Title: Gallus gallus SARNP (SAP domain-containing protein) [Q5ZLP5]

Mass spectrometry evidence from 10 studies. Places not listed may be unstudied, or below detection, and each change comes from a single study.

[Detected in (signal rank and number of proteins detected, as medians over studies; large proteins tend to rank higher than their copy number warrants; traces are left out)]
• chondrogenic micromass culture [rank 450 of 5900 (1 study)]
• DT40 cells [rank 550 of 5100 (2 studies, 270 to 840)]
• midbrain [rank 720 of 5800 (1 study)]
• brain [rank 1000 of 6300 (1 study)]
• skeletal muscle [rank 490 of 1000 (1 study)]
• liver [rank 990 of 3300 (2 studies, 520 to 1500)]
• embryonic fibroblasts [rank 900 of 2300 (1 study)]
• bursa of Fabricius (Gallus gallus with Reticuloendotheliosis virus) [rank 1800 of 5600 (1 study)]

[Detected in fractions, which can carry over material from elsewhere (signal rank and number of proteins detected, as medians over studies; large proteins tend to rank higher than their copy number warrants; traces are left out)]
• DT40 cells, chromatin [rank 470 of 4200 (1 study)]

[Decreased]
• chondrogenic micromass cultures from chicken embryonic limb bud chondroprogenitor cells | day 15 vs day 1 of chondrogenic culture | 3.3-fold (n=3)
• chondrogenic micromass cultures from chicken embryonic limb bud chondroprogenitor cells | day 6 vs day 1 of chondrogenic culture | 6.2-fold (n=3)

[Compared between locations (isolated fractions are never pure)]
• Gallus gallus embryo cells | migrasomes (collagen) vs cell body | 3.1-fold lower (n=3)
• Gallus gallus embryo cells | migrasomes (trypsin) vs cell body | 2.9-fold lower (n=2)